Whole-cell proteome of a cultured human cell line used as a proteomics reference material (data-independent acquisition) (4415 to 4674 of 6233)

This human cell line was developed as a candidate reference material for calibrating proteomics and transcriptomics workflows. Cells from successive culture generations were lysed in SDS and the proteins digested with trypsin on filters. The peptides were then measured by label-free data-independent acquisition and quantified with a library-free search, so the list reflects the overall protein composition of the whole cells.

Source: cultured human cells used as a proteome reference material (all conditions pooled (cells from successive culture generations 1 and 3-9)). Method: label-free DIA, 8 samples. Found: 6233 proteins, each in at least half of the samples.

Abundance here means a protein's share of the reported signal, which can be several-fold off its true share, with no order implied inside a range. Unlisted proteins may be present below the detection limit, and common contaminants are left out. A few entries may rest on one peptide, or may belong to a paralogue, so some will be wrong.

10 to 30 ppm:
  ABRAXAS2 (BRISC complex subunit Abraxas 2)
  ABTB3 (Ankyrin repeat- and BTB/POZ domain-containing protein 3)
  AGA (N(4)-(beta-N-acetylglucosaminyl)-L-asparaginase)
  AGMAT (Guanidino acid hydrolase, mitochondrial)
  AKR7A3 (Aldo-keto reductase family 7 member A3)
  ALAD (Delta-aminolevulinic acid dehydratase)
  ALG9 (Alpha-1,2-mannosyltransferase ALG9)
  AMIGO2 (Amphoterin-induced protein 2)
  ANKLE2 (Ankyrin repeat and LEM domain-containing protein 2)
  ARFIP2 (Arfaptin-2)
  ARHGAP18 (Rho GTPase-activating protein 18)
  ARK2N (Protein ARK2N)
  ARL6IP6 (ADP-ribosylation factor-like protein 6-interacting protein 6)
  ARPC1A (Actin-related protein 2/3 complex subunit 1A)
  ASB9 (Ankyrin repeat and SOCS box protein 9)
  ATG101 (Autophagy-related protein 101)
  ATG16L1 (Autophagy-related protein 16-1)
  ATG5 (Autophagy protein 5)
  ATR (Serine/threonine-protein kinase ATR)
  BABAM1 (BRISC and BRCA1-A complex member 1)
  BAD (Bcl2-associated agonist of cell death)
  C19orf53 (Leydig cell tumor 10 kDa protein homolog)
  CAMSAP3 (Calmodulin-regulated spectrin-associated protein 3)
  CARD11 (Caspase recruitment domain-containing protein 11)
  CASKIN2 (Caskin-2)
  CCNB1 (G2/mitotic-specific cyclin-B1)
  CCNL1 (Cyclin-L1)
  CCNY (Cyclin-Y)
  CD109 (CD109 antigen)
  CD81 (CD81 antigen)
  CDC34 (Ubiquitin-conjugating enzyme E2 R1)
  CDC40 (Pre-mRNA-processing factor 17)
  CDCA3 (Cell division cycle-associated protein 3)
  CDK16 (Cyclin-dependent kinase 16)
  CEP43 (Centrosomal protein 43)
  CERS5 (Ceramide synthase 5)
  CHKA (Choline kinase alpha)
  CLASP2 (CLIP-associating protein 2)
  CNIH1 (Protein cornichon homolog 1)
  COL18A1 (Collagen alpha-1(XVIII) chain)
  COPRS (Coordinator of PRMT5 and differentiation stimulator)
  COQ3 (Ubiquinone biosynthesis O-methyltransferase, mitochondrial)
  CRLF3 (Cytokine receptor-like factor 3)
  CRTC1 (CREB-regulated transcription coactivator 1)
  CRTC2 (CREB-regulated transcription coactivator 2)
  CRYBG1 (Beta/gamma crystallin domain-containing protein 1)
  CSNK1G1 (Casein kinase I isoform gamma-1)
  CUL4A (Cullin-4A)
  DAG1 (Dystroglycan 1)
  DAGLB (Diacylglycerol lipase-beta)
  DCAF8 (DDB1- and CUL4-associated factor 8)
  DDA1 (DET1- and DDB1-associated protein 1)
  DDX52 (Probable ATP-dependent RNA helicase DDX52)
  DHPS (Deoxyhypusine synthase)
  DNAJC1 (DnaJ homolog subfamily C member 1)
  DNMBP (Dynamin-binding protein)
  DPH5 (Diphthine methyl ester synthase)
  DTNBP1 (Dysbindin)
  ECSIT (Evolutionarily conserved signaling intermediate in Toll pathway, mitochondrial)
  EEF2K (Eukaryotic elongation factor 2 kinase)
  EEFSEC (Selenocysteine-specific elongation factor)
  EML3 (Echinoderm microtubule-associated protein-like 3)
  ERAP2 (Endoplasmic reticulum aminopeptidase 2)
  EXOG (Nuclease EXOG, mitochondrial)
  FAM107B (Protein FAM107B)
  FAM241A (Uncharacterized protein FAM241A)
  FASTKD5 (FAST kinase domain-containing protein 5, mitochondrial)
  FERMT1 (Fermitin family homolog 1)
  FEZ2 (Fasciculation and elongation protein zeta-2)
  FYCO1 (FYVE and coiled-coil domain-containing protein 1)
  GABPB1 (GA-binding protein subunit beta-1)
  GAN (Gigaxonin)
  GCA (Grancalcin)
  GLE1 (mRNA export factor GLE1)
  GNPTG (N-acetylglucosamine-1-phosphotransferase subunit gamma)
  GOLGA1 (Golgin subfamily A member 1)
  GOLT1A (Vesicle transport protein GOT1A)
  GON7 (EKC/KEOPS complex subunit GON7)
  GPATCH11 (G patch domain-containing protein 11)
  GPC1 (Glypican-1)
  GPCPD1 (Glycerophosphocholine phosphodiesterase GPCPD1)
  GPN3 (GPN-loop GTPase 3)
  GSKIP (GSK3B-interacting protein)
  GTF2E2 (Transcription initiation factor IIE subunit beta)
  GTF2F2 (General transcription factor IIF subunit 2)
  GTF2H4 (General transcription factor IIH subunit 4)
  GTPBP10 (GTP-binding protein 10)
  GTPBP3 (5-taurinomethyluridine-[tRNA] synthase subunit GTPB3, mitochondrial)
  H6PD (GDH/6PGL endoplasmic bifunctional protein)
  HAUS6 (HAUS augmin-like complex subunit 6)
  HBS1L (HBS1-like protein)
  HELLS (Lymphoid-specific helicase)
  HIF1AN (Hypoxia-inducible factor 1-alpha inhibitor)
  HNMT (Histamine N-methyltransferase)
  HSPA13 (Heat shock 70 kDa protein 13)
  HTT (Huntingtin)
  IBA57 (Iron-sulfur cluster assembly factor IBA57, mitochondrial)
  IFI30 (Gamma-interferon-inducible lysosomal thiol reductase)
  IMPACT (Protein IMPACT)
  IQSEC1 (IQ motif and SEC7 domain-containing protein 1)
  JAG1 (Protein jagged-1)
  KATNA1 (Katanin p60 ATPase-containing subunit A1)
  KDM1B (Lysine-specific histone demethylase 2)
  KTI12 (Protein KTI12 homolog)
  L2HGDH (L-2-hydroxyglutarate dehydrogenase, mitochondrial)
  LCN2 (Neutrophil gelatinase-associated lipocalin)
  LDAF1 (Lipid droplet assembly factor 1)
  LGALS9 (Galectin-9)
  LPXN (Leupaxin)
  LRP10 (Low-density lipoprotein receptor-related protein 10)
  LRP12 (Low-density lipoprotein receptor-related protein 12)
  LRP8 (Low-density lipoprotein receptor-related protein 8)
  LTN1 (E3 ubiquitin-protein ligase listerin)
  LTV1 (Protein LTV1 homolog)
  MAP2K6 (Dual specificity mitogen-activated protein kinase kinase 6)
  MARS2 (Methionine--tRNA ligase, mitochondrial)
  MEAF6 (Chromatin modification-related protein MEAF6)
  MED12 (Mediator of RNA polymerase II transcription subunit 12)
  MED20 (Mediator of RNA polymerase II transcription subunit 20)
  MGAT4B (Alpha-1,3-mannosyl-glycoprotein 4-beta-N-acetylglucosaminyltransferase B)
  MIDEAS (Mitotic deacetylase-associated SANT domain protein)
  MLLT1 (Protein ENL)
  MMAA (Methylmalonic aciduria type A protein, mitochondrial)
  MOB2 (MOB kinase activator 2)
  MRPS11 (Small ribosomal subunit protein uS11m)
  MTMR14 (Phosphatidylinositol-3,5-bisphosphate 3-phosphatase MTMR14)
  MTUS1 (Microtubule-associated tumor suppressor 1)
  NAA16 (N-alpha-acetyltransferase 16, NatA auxiliary subunit)
  NAA35 (N-alpha-acetyltransferase 35, NatC auxiliary subunit)
  NADK (NAD kinase)
  NBAS (NBAS subunit of NRZ tethering complex)
  NDC80 (Kinetochore protein NDC80 homolog)
  NDUFB7 (NADH dehydrogenase [ubiquinone] 1 beta subcomplex subunit 7)
  NIPBL (Nipped-B-like protein)
  NOL7 (U3 small nucleolar RNA-associated protein NOL7)
  NSMAF (Protein FAN)
  NUDT3 (Diphosphoinositol polyphosphate phosphohydrolase 1)
  NUMBL (Numb-like protein)
  NVL (Nuclear valosin-containing protein-like)
  ORC2 (Origin recognition complex subunit 2)
  OSBPL1A (Oxysterol-binding protein-related protein 1)
  OSGEPL1 (tRNA N6-adenosine threonylcarbamoyltransferase, mitochondrial)
  OTULIN (Ubiquitin thioesterase otulin)
  PARG (Poly(ADP-ribose) glycohydrolase)
  PCCA (Propionyl-CoA carboxylase alpha chain, mitochondrial)
  PCIF1 (mRNA (2'-O-methyladenosine-N(6)-)-methyltransferase)
  PHC3 (Polyhomeotic-like protein 3)
  PHF8 (Histone lysine demethylase PHF8)
  PHKB (Phosphorylase b kinase regulatory subunit beta)
  PHPT1 (14 kDa phosphohistidine phosphatase)
  PHYHIPL (Phytanoyl-CoA hydroxylase-interacting protein-like)
  PIAS1/PIAS2 (E3 SUMO-protein ligase PIAS1)
  PKN1 (Serine/threonine-protein kinase N1)
  POLR3D (DNA-directed RNA polymerase III subunit RPC4)
  POLR3K (DNA-directed RNA polymerase III subunit RPC10)
  PPOX (Protoporphyrinogen oxidase)
  PPP6R2 (Serine/threonine-protein phosphatase 6 regulatory subunit 2)
  PRCP (Lysosomal Pro-X carboxypeptidase)
  PRKAB1 (5'-AMP-activated protein kinase subunit beta-1)
  PRKCD (Protein kinase C delta type)
  PSENEN (Gamma-secretase subunit PEN-2)
  PTGIS (Prostacyclin synthase)
  PTPN6 (Tyrosine-protein phosphatase non-receptor type 6)
  PTPRK (Receptor-type tyrosine-protein phosphatase kappa)
  PYROXD1 (Pyridine nucleotide-disulfide oxidoreductase domain-containing protein 1)
  RAB43 (Ras-related protein Rab-43)
  RAB8B (Ras-related protein Rab-8B)
  RABGAP1 (Rab GTPase-activating protein 1)
  RAD9A (Cell cycle checkpoint control protein RAD9A)
  RANBP9 (Ran-binding protein 9)
  RAP2C (Ras-related protein Rap-2c)
  RARS2 (Probable arginine--tRNA ligase, mitochondrial)
  RBFOX2 (RNA binding protein fox-1 homolog 2)
  RDH14 (Retinol dehydrogenase 14)
  REEP4 (Receptor expression-enhancing protein 4)
  RETREG2 (Reticulophagy regulator 2)
  RIPOR1 (Rho family-interacting cell polarization regulator 1)
  RLIG1 (RNA ligase 1)
  RMND1 (Required for meiotic nuclear division protein 1 homolog)
  RNF141 (RING finger protein 141)
  RNF5 (E3 ubiquitin-protein ligase RNF5)
  RNF7 (RING-box protein 2)
  RPP40 (Ribonuclease P protein subunit p40)
  RTF2 (Replication termination factor 2)
  RTKN (Rhotekin)
  RWDD1 (RWD domain-containing protein 1)
  SAP130 (Histone deacetylase complex subunit SAP130)
  SCRN3 (Secernin-3)
  SDHC (Succinate dehydrogenase cytochrome b560 subunit, mitochondrial)
  SFT2D1 (Vesicle transport protein SFT2A)
  SH3PXD2B (SH3 and PX domain-containing protein 2B)
  SHOC2 (Leucine-rich repeat protein SHOC-2)
  SIPA1L3 (Signal-induced proliferation-associated 1-like protein 3)
  SLC12A9 (Solute carrier family 12 member 9)
  SLC25A32 (Solute carrier family 25 member 32)
  SLC30A5 (Proton-coupled zinc antiporter SLC30A5)
  SLC39A10 (Zinc transporter ZIP10)
  SLC39A7 (Zinc transporter SLC39A7)
  SLC5A6 (Sodium-dependent multivitamin transporter)
  SLC9A6 (Sodium/hydrogen exchanger 6)
  SMAD4 (Mothers against decapentaplegic homolog 4)
  SMG5 (Nonsense-mediated mRNA decay factor SMG5)
  SNX7 (Sorting nexin-7)
  SP1 (Transcription factor Sp1)
  SPAG1 (Sperm-associated antigen 1)
  SPATA20 (Spermatogenesis-associated protein 20)
  SPIN1 (Spindlin-1)
  SRSF4 (Serine/arginine-rich splicing factor 4)
  STARD10 (START domain-containing protein 10)
  STEEP1 (STING ER exit protein)
  STK26 (Serine/threonine-protein kinase 26)
  STK38L (Serine/threonine-protein kinase 38-like)
  STX10 (Syntaxin-10)
  STX17 (Syntaxin-17)
  SUPT7L (STAGA complex 65 subunit gamma)
  SUZ12 (Polycomb protein SUZ12)
  SYTL2 (Synaptotagmin-like protein 2)
  TAF7 (Transcription initiation factor TFIID subunit 7)
  TAP2 (Antigen peptide transporter 2)
  TDRD7 (Tudor domain-containing protein 7)
  TIMP2 (Metalloproteinase inhibitor 2)
  TIMP3 (Metalloproteinase inhibitor 3)
  TLE3 (Transducin-like enhancer protein 3)
  TMED3 (Transmembrane emp24 domain-containing protein 3)
  TMEM101 (Transmembrane protein 101)
  TMEM127 (Transmembrane protein 127)
  TPRG1L (Tumor protein p63-regulated gene 1-like protein)
  TRADD (Tumor necrosis factor receptor type 1-associated DEATH domain protein)
  TRAF2 (TNF receptor-associated factor 2)
  TRAM2 (Translocating chain-associated membrane protein 2)
  TRAPPC5 (Trafficking protein particle complex subunit 5)
  TRIAP1 (TP53-regulated inhibitor of apoptosis 1)
  TRIM2 (Tripartite motif-containing protein 2)
  TRIP11 (Thyroid receptor-interacting protein 11)
  TRUB2 (Pseudouridylate synthase TRUB2, mitochondrial)
  TTC19 (Tetratricopeptide repeat protein 19, mitochondrial)
  TTC9C (Tetratricopeptide repeat protein 9C)
  TTI1 (TELO2-interacting protein 1 homolog)
  TTI2 (TELO2-interacting protein 2)
  TULP3 (Tubby-related protein 3)
  TXN2 (Thioredoxin, mitochondrial)
  UBE2T (Ubiquitin-conjugating enzyme E2 T)
  UGCG (Ceramide glucosyltransferase)
  UNC119B (Protein unc-119 homolog B)
  UNC93B1 (Protein unc-93 homolog B1)
  UQCC6 (Ubiquinol-cytochrome c reductase complex assembly factor 6)
  USE1 (Vesicle transport protein USE1)
  USP28 (Ubiquitin carboxyl-terminal hydrolase 28)
  VMA12 (Vacuolar ATPase assembly protein VMA12)
  VMA22 (Vacuolar ATPase assembly protein VMA22)
  WAPL (Wings apart-like protein homolog)
  WDR13 (WD repeat-containing protein 13)
  WDR48 (WD repeat-containing protein 48)
  XPC (DNA repair protein complementing XP-C cells)
  YTHDC2 (3'-5' RNA helicase YTHDC2)
  ZCRB1 (Zinc finger CCHC-type and RNA-binding motif-containing protein 1)
  ZNF280C (Zinc finger protein 280C)
  ZNF593 (Zinc finger protein 593)
  ZNFX1 (NFX1-type zinc finger-containing protein 1)
  ZNHIT2 (Zinc finger HIT domain-containing protein 2)